Homo sapiens MARCHF3 (E3 ubiquitin-protein ligase MARCHF3) [Q86UD3]

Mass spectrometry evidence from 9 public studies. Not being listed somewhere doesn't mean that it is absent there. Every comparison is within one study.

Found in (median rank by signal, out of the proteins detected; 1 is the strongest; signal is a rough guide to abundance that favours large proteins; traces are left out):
* COR-L24 cells	no. 4100 of 8500 (1 study)
* Huh7 cells	no. 7400 of 11000 (1 study)

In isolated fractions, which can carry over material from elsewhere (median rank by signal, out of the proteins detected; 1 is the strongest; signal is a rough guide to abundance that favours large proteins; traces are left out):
* IMR-90 cells, insoluble fraction	no. 420 of 7300 (1 study)

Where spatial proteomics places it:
* cytosol	SGBS preadipocytes

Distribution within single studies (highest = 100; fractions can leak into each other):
* fractions of MDA-MB-231 cells: small extracellular vesicles 100, blebbisomes 53, motile vesicles 30, large extracellular vesicles 18

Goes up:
* MYLIP knockdown vs non-targeting control — lysosomes isolated by Lyso-IP from human K562 CRISPRi cells (total lysosomal extract) — 1.7× (n=3)
* ATP6V1E1 knockdown vs non-targeting control — lysosomes isolated by Lyso-IP from human K562 CRISPRi cells (total lysosomal extract) — 2.9× (n=3)
* EZH2 inhibitor vs DMSO — human OCI-Ly8 diffuse large B cell lymphoma cells — 1.6× (n=4)

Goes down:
* ITM2B knockdown vs control — migrasomes purified from human 786-O renal carcinoma cells — 1.5× (n=3)
* replicative senescent vs proliferative — NP-40-insoluble fraction of human IMR90 lung fibroblasts — 1.9× (n=4)
* replicative senescent vs proliferative, both ATP-supplemented — NP-40-insoluble fraction of human IMR90 lung fibroblasts — 1.6× (n=4)
* serum starvation (0.01% FBS, 1 day) vs complete medium — proliferative early-passage human IMR90 lung fibroblasts — 2.4× (n=3)
* replicative senescence vs proliferative — human IMR90 lung fibroblasts — 1.7× (n=4)
* replicative senescence vs proliferative, both treated with 8 uM Bortezomib for 4 h — human IMR90 lung fibroblasts — 1.6× (n=4)

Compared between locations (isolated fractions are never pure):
* MoVes vs small EVs — extracellular vesicles from human MDA-MB-231 breast cancer cells — 3.2× lower (n=3)

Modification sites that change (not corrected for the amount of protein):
* S233 phosphorylation (Q86UD3): orthochromatic stage vs polychromatophilic stage — FACS-sorted erythroid cells from in vitro differentiation of human CD34+ hematopoietic stem and progenitor cells — 2× higher (n=4)
* S237 phosphorylation (Q86UD3): orthochromatic stage vs polychromatophilic stage — FACS-sorted erythroid cells from in vitro differentiation of human CD34+ hematopoietic stem and progenitor cells — 2.3× higher (n=4)